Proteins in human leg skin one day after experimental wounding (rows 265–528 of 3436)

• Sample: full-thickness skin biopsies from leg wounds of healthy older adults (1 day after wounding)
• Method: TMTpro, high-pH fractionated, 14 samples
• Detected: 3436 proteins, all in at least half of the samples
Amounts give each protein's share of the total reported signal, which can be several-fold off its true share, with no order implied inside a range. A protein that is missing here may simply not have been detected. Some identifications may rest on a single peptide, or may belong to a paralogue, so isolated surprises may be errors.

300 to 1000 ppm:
A1BG [P04217]; ACAA2 [P42765]; ACADVL [P49748]; ACAT1 [P24752]; ACO1 [P21399]; ACTR3 [P61158]; AEBP1 [Q8IUX7]; AK1 [P00568]; AKR1A1 [P14550]; AKR1B1 [P15121].
ALDH2 [P05091]; ALDH9A1 [P49189]; AMBP [P02760]; ANK1 [P16157]; ANPEP [P15144]; ANXA7 [P20073]; AOC3 [Q16853]; AOX1 [Q06278]; AP1B1 [Q10567]; APEH [P13798].
APOA2 [P02652]; APOD [P05090]; ARG1 [P05089]; ARHGDIA [P52565]; ARHGDIB [P52566]; ARPC2 [O15144]; ASPN [Q9BXN1]; ATP1A1 [P05023]; ATP5PD [O75947]; AZGP1 [P25311].
BANF1 [O75531]; BASP1 [P80723]; BLMH [Q13867]; C1R [P00736]; C4BPA [P04003]; C5 [P01031]; C6 [P13671]; C7 [P10643]; C9 [P02748]; CA1 [P00915].
CALU [O43852]; CANX [P27824]; CAPG [P40121]; CAPN2 [P17655]; CAPZB [P47756]; CAV1 [Q03135]; CCN5 [O76076]; CCT2 [P78371]; CCT3 [P49368]; CCT4 [P50991].
CCT7 [Q99832]; CCT8 [P50990]; CD109 [Q6YHK3]; CD44 [P16070]; CDC37 [Q16543]; CDH1 [P12830]; CDH13 [P55290]; CES1 [P23141]; CKAP4 [Q07065]; CKMT1A [P12532].
CLIC1 [O00299]; CLTA [P09496]; CLTB [P09497]; COL17A1 [Q9UMD9]; COL6A2 [P12110]; COPA [P53621]; COPB2 [P35606]; CORO1C [Q9ULV4]; CRABP2 [P29373]; CRIP1 [P50238].
CRIP2 [P52943]; CRYAB [P02511]; CTNNA1 [P35221]; CTSG [P08311]; CYB5R3 [P00387]; DBN1 [Q16643]; DBNL [Q9UJU6]; DCTN2 [Q13561]; DLD [P09622]; DPP4 [P27487].
DPYSL3 [Q14195]; DSC1 [Q08554]; DSTN [P60981]; EEF1B2 [P24534]; EEF1D [P29692]; EEF1G [P26641]; EFEMP1 [Q12805]; EIF3A [Q14152]; EIF4A1 [P60842]; EIF4B [P23588].
EIF4G1 [Q04637]; EIF4H [Q15056]; EIF5A [P63241]; EPHX1 [P07099]; ESD [P10768]; FABP7 [O15540]; FKBP9 [O95302]; FMOD [Q06828]; FSCN1 [Q16658]; FTH1 [P02794].
FUBP1 [Q96AE4]; GANAB [Q14697]; GLO1 [Q04760]; GLOD4 [Q9HC38]; GLUD1 [P00367]; GNAI2 [P04899]; GPD1 [P21695]; GPX3 [P22352]; GSR [P00390]; GSS [P48637].
GSTM3 [P21266]; H1-0 [P07305]; H1-4 [P10412]; H1-5 [P16401]; H2AC20 [Q16777]; H2AC25 [Q7L7L0]; H3-3A [P84243]; HADHA [P40939]; HADHB [P55084]; HDLBP [Q00341].
HEBP2 [Q9Y5Z4]; HEXB [P07686]; HMGB1 [P09429]; HNRNPA1 [P09651]; HNRNPA3 [P51991]; HNRNPH1 [P31943]; HNRNPL [P14866]; HNRNPR [O43390]; HNRNPUL2 [Q1KMD3]; HP1BP3 [Q5SSJ5].
HSPA4 [P34932]; HSPE1 [P61604]; IFI16 [Q16666]; IGHG3 [P01860]; IGHG4 [P01861]; ILF3 [Q12906]; ILK [Q13418]; ITGB4 [P16144]; KHSRP [Q92945]; LAD1 [O00515].
LAMA4 [Q16363]; LAMB2 [P55268]; LAMC1 [P11047]; LASP1 [Q14847]; LDHB [P07195]; LIMA1 [Q9UHB6]; LRG1 [P02750]; LTA4H [P09960]; LTF [P02788]; LYZ [P61626].
MARCKS [P29966]; MCAM [P43121]; MMP2 [P08253]; MPO [P05164]; MRC2 [Q9UBG0]; MVP [Q14764]; MYH10 [P35580]; MYL12B [O14950]; MYL9 [P24844]; MYLK [Q15746].
NID1 [P14543]; NONO [Q15233]; NPEPPS [P55786]; NSFL1C [Q9UNZ2]; NUCB1 [Q02818]; NUCKS1 [Q9H1E3]; OGDH [Q02218]; OLFML1 [Q6UWY5]; OLFML3 [Q9NRN5]; ORM2 [P19652].
PA2G4 [Q9UQ80]; PABPC1 [P11940]; PALLD [Q8WX93]; PALM [O75781]; PCBP1 [Q15365]; PDIA4 [P13667]; PDIA6 [Q15084]; PDLIM1 [O00151]; PDLIM5 [Q96HC4]; PDLIM7 [Q9NR12].
PEPD [P12955]; PGM1 [P36871]; PGM2 [Q96G03]; PHB2 [Q99623]; PHGDH [O43175]; PHPT1 [Q9NRX4]; PI16 [Q6UXB8]; PKP3 [Q9Y446]; PLIN3 [O60664]; PML [P29590].
POF1B [Q8WVV4]; PPA1 [Q15181]; PPP1R12A [O14974]; PPP2CB [P62714]; PRDX2 [P32119]; PRDX3 [P30048]; PSAP [P07602]; PSMA3 [P25788]; PSMA5 [P28066]; PSMA6 [P60900].
PSMA7 [O14818]; PTMS [P20962]; PYGL [P06737]; RAB11B [Q15907]; RAB7A [P51149]; RACK1 [P63244]; RAP1B [P61224]; RBMX [P38159]; RCN1 [Q15293]; RPL13 [P26373].
RPL3 [P39023]; RPN1 [P04843]; RPS18 [P62269]; RPS3 [P23396]; RPS3A [P61247]; RPS4X [P62701]; RPSA [P08865]; S100A10 [P60903]; S100A11 [P31949]; S100A4 [P26447].
SAFB [Q15424]; SAMHD1 [Q9Y3Z3]; SBDS [Q9Y3A5]; SCEL [O95171]; SEPTIN11 [Q9NVA2]; SEPTIN2 [Q15019]; SEPTIN9 [Q9UHD8]; SERBP1 [Q8NC51]; SERPINA3 [P01011]; SERPIND1 [P05546].
SERPINF1 [P36955]; SERPING1 [P05155]; SERPINH1 [P50454]; SFPQ [P23246]; SH3BGRL [O75368]; SH3BGRL3 [Q9H299]; SOD2 [P04179]; SORBS1 [Q9BX66]; SRSF1 [Q07955]; SRSF3 [P84103].
ST13 [P50502]; STMN1 [P16949]; SYNPO2 [Q9UMS6]; TCP1 [P17987]; THBS1 [P07996]; TLN2 [Q9Y4G6]; TMSB10 [P63313]; TPM2 [P07951]; TPM3 [P06753]; TPPP3 [Q9BW30].
TPR [P12270]; TPT1 [P13693]; TSN [Q15631]; TUBB4B [P68371]; TUFM [P49411]; TXNDC5 [Q8NBS9]; UGP2 [Q16851]; USP5 [P45974]; VAT1 [Q99536]; VWF [P04275].
XRCC5 [P13010]; YWHAG [P61981]; ZNF185 [O15231]; ZYX [Q15942].